**Integrin alpha-10 (ITGA10) in Homo sapiens [O75578]**

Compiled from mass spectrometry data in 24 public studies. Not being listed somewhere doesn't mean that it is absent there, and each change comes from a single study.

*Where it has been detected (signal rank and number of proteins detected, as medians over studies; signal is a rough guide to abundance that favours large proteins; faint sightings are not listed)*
DKFZ-BT40 cells: rank 550 of 5600 (1 study)
DKFZ-BT66 cells: rank 790 of 5700 (1 study)
BT40 cells: rank 1800 of 4600 (1 study)
articular chondrocytes: rank 2600 of 7200 (1 study)
skull: rank 1800 of 3300 (1 study)
aortic endothelial cells: rank 2500 of 6100 (2 studies, 1100 to 4000)
iPSC-derived astrocytes: rank 2900 of 6900 (2 studies, 1800 to 4000)
meninges: rank 2000 of 3100 (1 study)
thoracic aorta: rank 3200 of 6800 (1 study)
skull bone marrow: rank 2600 of 4300 (1 study)
coronary artery endothelial cells: rank 2900 of 4800 (1 study)
carotid atherosclerotic plaque: rank 2900 of 4400 (1 study)
liver endothelial cells: rank 4100 of 8400 (1 study)
HT-1080 cells: rank 4300 of 8500 (2 studies, 4200 to 4300)
BT-549 cells: rank 4000 of 7000 (1 study)
MD55A3 cells: rank 4300 of 7700 (1 study)
mesenchymal stem cells: rank 4300 of 6800 (1 study)
cardiac endothelial cells: rank 5100 of 8400 (1 study)
lung endothelial cells: rank 5300 of 8500 (1 study)
HUVEC: rank 5400 of 8900 (2 studies, 4400 to 6400)
kidney endothelial cells: rank 5300 of 8500 (1 study)
brain endothelial cells: rank 5600 of 8500 (1 study)

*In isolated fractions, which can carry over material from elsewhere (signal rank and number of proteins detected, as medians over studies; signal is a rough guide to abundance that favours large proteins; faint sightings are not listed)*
pancreatic stellate cells, cell surface: rank 450 of 1800 (1 study)

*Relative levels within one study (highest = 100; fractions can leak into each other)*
G-361 cells 100, SH-4 cells 15, SK-MEL-1 cells 4, A375 cells 2, down to RPMI-7951 cells 2

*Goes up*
1% O2 vs 20% O2 for 7 days — primary human coronary artery endothelial cells cultured for 7 days — 1.7x (n=5)
RSL3 vs vehicle (DMSO) — human HT-1080 fibrosarcoma cells — 1.4x (n=3)
tamoxifen-resistant (TAMR) vs parental, both serum-starved and unstimulated — human MCF7 breast cancer cells — 2.6x (n=3)
laminar vs oscillatory shear stress — human umbilical vein endothelial cells (HUVEC) cultured under flow or static conditions — 2.1x (n=4)

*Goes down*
NCGC-6782 (1 µM, 24 h) vs DMSO — human HT-1080 cells — 2.3x (n=4)
differentiation day 2 (48 h) vs proliferating myoblasts (day -1) — immortalized human KM155C25 skeletal muscle satellite cells — 1.5x (n=3)
differentiation day 3 (72 h) vs proliferating myoblasts (day -1) — immortalized human KM155C25 skeletal muscle satellite cells — 1.5x (n=3)
differentiation day 4 (96 h) vs proliferating myoblasts (day -1) — immortalized human KM155C25 skeletal muscle satellite cells — 1.6x (n=3)
oscillatory shear stress vs static — human umbilical vein endothelial cells (HUVEC) cultured under flow or static conditions — 1.9x (n=4)

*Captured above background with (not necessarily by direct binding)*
anti-PD-L1 proximity biotinylation pull-down vs IgG1 isotype control — streptavidin pull-downs of surface proximity-biotinylated proteins from human BLM melanoma cells — 4.9x (n=3)

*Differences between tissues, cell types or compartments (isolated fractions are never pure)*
blood outgrowth endothelial cells vs umbilical vein endothelial cells, both untreated — Homo sapiens — 5.1x lower (n=3)